Title: Homo sapiens Lysophosphatidic acid receptor 2 (LPAR2)

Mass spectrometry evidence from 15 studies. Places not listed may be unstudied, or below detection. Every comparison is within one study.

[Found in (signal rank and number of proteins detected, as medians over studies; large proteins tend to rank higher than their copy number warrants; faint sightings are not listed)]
  NCI-H660 cells | no. 3800 of 9500 (1 study)
  LNCaP cells | no. 4200 of 8800 (1 study)
  PC-3 cells | no. 5000 of 9000 (1 study)
  induced neurons | no. 5100 of 7600 (1 study)

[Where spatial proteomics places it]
  plasma membrane | iNeurons

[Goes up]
  human Calu-3 lung adenocarcinoma cells; ancestral SARS-CoV-2 (3 days) vs not infected: 1.3-fold (n=3)
  human iPSC-derived cells carrying doxycycline-inducible NGN2, cultured feeder-free; day 7 of neuronal induction vs undifferentiated iPSCs: 1.7-fold (n=3)
  human iPSC-derived cells carrying doxycycline-inducible NGN2, cultured feeder-free; day 14 of neuronal induction vs undifferentiated iPSCs: 2.1-fold (n=3)
  human KOLF2.1J iPSCs differentiated into neurons in culture; day 7 of neuronal differentiation vs undifferentiated iPSCs: 4.2-fold (n=5)
  human KOLF2.1J iPSCs differentiated into neurons in culture; day 10 of neuronal differentiation vs undifferentiated iPSCs: 1.8-fold (n=5)
  human Ff-I01 iPSCs differentiated into hepatocyte-like cells in 2D culture; day 7 of differentiation vs day 0 iPSCs: 1.6-fold (n=3)
  human Ff-I01 iPSCs differentiated into hepatocyte-like cells in 2D culture; day 9 of differentiation vs day 0 iPSCs: 1.8-fold (n=3)
  human LNCaP prostate cancer cells vs human RWPE-1 benign prostate epithelial cells; LNCaP prostate cancer cells vs benign RWPE-1 cells, both in MEM: quantified only in LNCaP (n=3)
  human PC3 prostate cancer cells vs human RWPE-1 benign prostate epithelial cells; PC3 prostate cancer cells vs benign RWPE-1 cells, both in MEM: quantified only in PC3 (n=3)
  human SH-SY5Y neuroblastoma cells; differentiation for 10 days vs undifferentiated, wild type: quantified only in WT differentiated 10 (n=3)

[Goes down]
  human hiPSC-derived Ngn2-induced neurons vs human hiPSCs; Ngn2-induced neurons (18 days) vs hiPSCs: 8.9-fold (n=2)
  human iPSC-derived endothelial cells vs human induced pluripotent stem cells; iPSC-derived endothelial cells (day 21) vs undifferentiated iPSCs: quantified only in iPSC (n=3)
  human Ff-I01 iPSCs differentiated into hepatocyte-like cells in 2D culture; day 21 of differentiation vs day 0 iPSCs: 2.3-fold (n=3)
  human MCF7 breast cancer cells; long-term estrogen deprivation vs parental regular medium: 1.9-fold (n=3)

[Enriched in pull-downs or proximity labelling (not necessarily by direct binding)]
  cell surface of human 293T cells; biotinylated glycoproteins vs non-biotinylated background, parental cells: quantified only in PAR surface (n=4)

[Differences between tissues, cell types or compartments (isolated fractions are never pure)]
  Homo sapiens CD4+ T cells; nucleus vs cytosol, resting cells: 4.2-fold higher (n=3)
  Homo sapiens CD4+ T cells; membrane/organelle fraction vs cytosol, resting cells: 3.5-fold higher (n=3)
  Homo sapiens cell surface; RS4;11 B-ALL cells vs EBV B lymphoblastoid cells: 3.4-fold higher (n=3)

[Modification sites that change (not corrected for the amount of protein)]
  T347 phosphorylation (Q9HBW0): human DLD-1 cells; 10% serum (10 min) vs untreated: 11-fold lower (n=4)